== H0YC42 – Tumor protein D52 in Homo sapiens ==

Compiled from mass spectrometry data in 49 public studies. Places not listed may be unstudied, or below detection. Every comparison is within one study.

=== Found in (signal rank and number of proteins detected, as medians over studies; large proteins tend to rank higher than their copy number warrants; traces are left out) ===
* cultured cancer cells [no. 1200 of 8300 (1 study)]
* RPMI 8226 cells [no. 520 of 1600 (1 study)]
* A549 cells (Homo sapiens with Influenza B virus) [no. 1100 of 5300 (1 study)]
* H1688 cells [no. 740 of 2200 (1 study)]
* organotypic epidermis [no. 1300 of 6700 (1 study)]
* meninges [no. 820 of 2400 (1 study)]
* pancreatic tumor [no. 1500 of 7600 (1 study)]
* JeKo-1 cells [no. 1300 of 5500 (1 study)]
* cancer cell lines [no. 1700 of 7300 (1 study)]
* uterine fluid [no. 1000 of 2400 (1 study)]
* K029A cells [no. 1700 of 6600 (1 study)]
* memory T cells [no. 1600 of 5500 (1 study)]
* embryoid bodies [no. 2400 of 9500 (1 study)]
* OVCAR-3 cells [no. 1100 of 2100 (1 study)]
* GAMG cells [no. 2200 of 7400 (1 study)]
* keratinocytes [no. 1600 of 3700 (2 studies, 1100 to 2000)]
* MelJuso cells [no. 1500 of 3400 (1 study)]
* IMR-32 cells [no. 1500 of 3200 (1 study)]
* HaCaT cells [no. 2100 of 6200 (2 studies, 1600 to 2600)]
* U-87 MG cells [no. 2500 of 7400 (1 study)]
* naive T cells [no. 2200 of 5400 (1 study)]
* MD55A3 cells [no. 2600 of 7700 (1 study)]
* pancreatic islets [no. 2000 of 4700 (1 study)]
* monocyte-derived macrophages [no. 2400 of 6200 (2 studies, 1400 to 3500)]
* proximal tubular epithelial cells [no. 2600 of 6400 (1 study)]
* soleus muscle [no. 2500 of 5800 (1 study)]
* kidney organoids [no. 2200 of 4200 (1 study)]
* CuFi-5 cells [no. 2000 of 3700 (1 study)]
* hepatocytes [no. 2600 of 5200 (1 study)]
* granulosa cells [no. 2300 of 4000 (2 studies, 1500 to 3100)]
* iPSC-derived dopaminergic neurons [no. 3400 of 8800 (1 study)]
* iPSC-derived cardiac cells [no. 3100 of 6800 (1 study)]
* embryonic stem cells [no. 3200 of 7200 (3 studies, 2700 to 4300)]
* A375 cells [no. 2900 of 5700 (4 studies, 1500 to 4400)]
* stem cell-derived cerebral organoids [no. 2900 of 5600 (1 study)]
* pluripotent stem cell-derived neurons [no. 2500 of 4100 (1 study)]
* SKOV3-IP1 cells [no. 3400 of 6300 (1 study)]
* iPSC-derived microglia [no. 3600 of 6500 (1 study)]
* bronchoalveolar lavage fluid [no. 3200 of 4600 (1 study)]
* SK-N-BE(2) cells [no. 3600 of 5600 (1 study)]
* SK-N-BE(2) cells (Homo sapiens with Human alphaherpesvirus 3) [no. 3700 of 5600 (1 study)]
* HUVEC-CS cells [no. 3900 of 5900 (1 study)]
* ovarian tumor [no. 4600 of 7300 (1 study)]
* foreskin fibroblasts [no. 5700 of 9000 (1 study)]

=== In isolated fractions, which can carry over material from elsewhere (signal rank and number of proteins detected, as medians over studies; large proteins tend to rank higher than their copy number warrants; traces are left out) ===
* HEK293F cells, cytoplasm [no. 1300 of 5700 (1 study)]
* 16HBE14o- cells, microvesicles (Homo sapiens with Mycobacteroides abscessus) [no. 1300 of 4500 (1 study)]

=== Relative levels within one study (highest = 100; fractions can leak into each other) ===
* embryonic stem cells 100, embryoid bodies 93, foreskin fibroblasts 56
* embryoid bodies 100, embryonic stem cells 52, foreskin fibroblasts 16

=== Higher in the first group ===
* embryoid bodies differentiated from human HS980 embryonic stem cells vs human HS980 embryonic stem cells; embryoid body differentiation vs undifferentiated stem cells: 1.9× (n=3)
* human Huh7.5 hepatoma cells transduced with lentivirus; Zika virus infection vs mock, in empty-vector control cells: 1.9× (n=4)
* human Huh7.5 hepatoma cells transduced with lentivirus; dengue virus 2 infection vs mock, in empty-vector control cells: 2.1× (n=5)
* immune cell-depleted cell pellets (tumor, hepatocyte and stromal cells) from liver tissue of patients with hepatocellular carcinoma; hepatocellular carcinoma tumor vs adjacent non-tumorous liver: 3× (n=29)

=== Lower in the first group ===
* human HEK293T cells; miR-34a vs negative control siRNA: 1.9× (n=5)
* human HEK293T cells; abasic-modified miR-34a vs negative control siRNA: 1.8× (n=5)
* human JeKo-1 mantle cell lymphoma cells with CRISPR activation; CTL019 CAR-T cells (3 days) vs no CAR-T cells, non-targeting control: 1.6× (n=3)
* human K029A melanoma cells; chronic BRAF-inhibitor resistant vs parental, both DMSO-treated: 2.4× (n=3)

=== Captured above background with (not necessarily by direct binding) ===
* anti-HA pull-downs from human Huh7.5 hepatoma cells; HA-tagged IGF2BP2 pull-down vs empty-vector control pull-down, mock-infected: quantified only in IGF2BP2 mock (n=5)
* anti-HA pull-downs from human Huh7.5 hepatoma cells; HA-tagged IGF2BP2 pull-down vs empty-vector control pull-down, Zika virus-infected: quantified only in IGF2BP2 ZIKV (n=5)

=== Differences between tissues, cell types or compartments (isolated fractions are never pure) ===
* Homo sapiens; foreskin fibroblasts vs H9 embryonic stem cells: 1.8× lower (n=3)
* Homo sapiens; foreskin fibroblasts vs HS980 embryonic stem cells: 3.2× lower (n=3)
* Homo sapiens HEK293F cells; nuclear fraction vs cytoplasmic fraction: 2.2× lower (n=4)